**Os01g0108000 (Os01g0108000 protein) in Oryza sativa**

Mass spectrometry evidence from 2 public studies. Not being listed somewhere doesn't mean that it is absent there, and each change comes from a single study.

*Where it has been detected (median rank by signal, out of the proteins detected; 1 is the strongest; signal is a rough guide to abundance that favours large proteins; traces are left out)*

  shoot (Oryza sativa with Rhizoctonia solani) [rank 2600 of 4300 (1 study)]
  shoot [rank 2700 of 4300 (1 study)]
  leaf [rank 5200 of 7500 (1 study)]

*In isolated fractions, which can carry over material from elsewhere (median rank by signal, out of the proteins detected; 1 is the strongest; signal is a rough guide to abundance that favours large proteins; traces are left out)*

  shoot, extracellular vesicles [rank 970 of 3900 (1 study)]